== XP_020953154.1 guanine nucleotide-binding protein G(I)/G(S)/G(T) subunit beta-1, Sus scrofa ==

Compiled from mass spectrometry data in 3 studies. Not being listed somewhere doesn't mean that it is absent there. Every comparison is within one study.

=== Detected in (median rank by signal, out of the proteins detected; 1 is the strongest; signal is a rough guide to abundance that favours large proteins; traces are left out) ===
- muscle satellite cells; #160 of 2700 (1 study)
- heart; #510 of 1300 (2 studies, 400 to 620)
- skeletal muscle; #640 of 1800 (2 studies, 530 to 740)
- skeletal muscle (upper arm); #980 of 1600 (1 study)
- skeletal muscle (thigh); #1100 of 1700 (1 study)

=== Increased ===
- skeletal muscle of domestic pigs | DMD exon 52 deletion vs wild type, younger than 1 week | 1.8-fold (n=4)